Title: Sus scrofa Protein disulfide-isomerase (P4HB)

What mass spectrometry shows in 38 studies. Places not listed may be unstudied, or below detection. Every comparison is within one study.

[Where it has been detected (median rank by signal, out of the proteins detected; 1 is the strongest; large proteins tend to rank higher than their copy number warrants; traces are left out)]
pancreas  no. 2 of 6500 (2 studies, 2 to 3)
IPEC-J2 cells  no. 12 of 2000 (1 study)
endometrium  no. 27 of 5100 (1 study)
IPEC-J2 cells (Sus scrofa with Salmonella enterica)  no. 18 of 2100 (1 study)
liver  no. 30 of 3700 (2 studies, 28 to 32)
pancreatic ductal organoids  no. 56 of 8300 (1 study)
jejunum  no. 23 of 1300 (1 study)
anterior pituitary cells  no. 51 of 6400 (1 study)
ileum  no. 48 of 3300 (1 study)
duodenum  no. 50 of 3500 (1 study)
distal colon  no. 56 of 3200 (1 study)
jejunum (Sus scrofa domesticus with Porcine epidemic diarrhea virus)  no. 35 of 1300 (1 study)
granulosa cells  no. 67 of 3100 (1 study)
airway leukocytes  no. 59 of 2400 (1 study)
jejunum  no. 71 of 3500 (1 study)
bladder urothelium  no. 30 of 490 (1 study)
pituitary gland  no. 130 of 6400 (1 study)
cecum  no. 100 of 3500 (1 study)
oocytes  no. 77 of 1700 (1 study)
lung  no. 120 of 4200 (2 studies, 80 to 160)
stomach pylorus  no. 110 of 3000 (1 study)
lung lower lobe  no. 120 of 3200 (1 study)
lung upper lobe  no. 110 of 2900 (1 study)
articular cartilage  no. 49 of 520 (1 study)
stomach fundus  no. 120 of 2400 (1 study)
lung  no. 180 of 4600 (1 study)
proximal colon  no. 160 of 3500 (1 study)
kidney  no. 170 of 3300 (1 study)
fermented sausage (Sus scrofa with Lactococcus lactis)  no. 160 of 1900 (1 study)
breast  no. 180 of 2200 (1 study)
glomerulus  no. 170 of 1400 (1 study)
artery  no. 230 of 2100 (1 study)
cerebral cortex  no. 380 of 4600 (1 study)
longissimus dorsi muscle  no. 500 of 5100 (1 study)
skeletal muscle  no. 310 of 1900 (2 studies, 220 to 400)
skeletal muscle  no. 240 of 780 (1 study)
heart left ventricle  no. 430 of 2400 (2 studies, 380 to 480)
caudate nucleus  no. 670 of 5100 (1 study)
blood plasma  no. 420 of 1000 (1 study)
heart  no. 690 of 2400 (1 study)
sperm  no. 1100 of 1800 (1 study)

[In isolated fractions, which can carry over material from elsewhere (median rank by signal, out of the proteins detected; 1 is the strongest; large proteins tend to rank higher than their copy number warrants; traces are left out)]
liver, microsomes  no. 8 of 1800 (1 study)
liver, microsomes  no. 58 of 1600 (1 study)
artery, decellularized extracellular matrix  no. 160 of 2400 (1 study)
liver, cytosol  no. 120 of 1300 (1 study)
gastric parietal cells, stimulation-associated vesicles  no. 240 of 2400 (1 study)
stomach, decellularized extracellular matrix  no. 150 of 660 (1 study)
kidney, cytosol  no. 290 of 1600 (1 study)
gastric parietal cells, tubulovesicles  no. 360 of 2400 (1 study)
seminal plasma, extracellular vesicles  no. 360 of 1200 (1 study)

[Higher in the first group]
abdominal sepsis with early APRV vs sham laparotomy — blood plasma of female Yorkshire pigs depleted of abundant proteins, 36 h into the experiment — 1.6× (n=4)
Duchenne muscular dystrophy model (DMD exon 52 deletion) vs wild type — skeletal muscle (tibialis cranialis) of 3.5-month-old pigs — 1.5× (n=3)

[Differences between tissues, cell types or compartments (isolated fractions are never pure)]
jejunum vs proximal colon — gastrointestinal mucus of adult pig — 1.5× higher (n=3)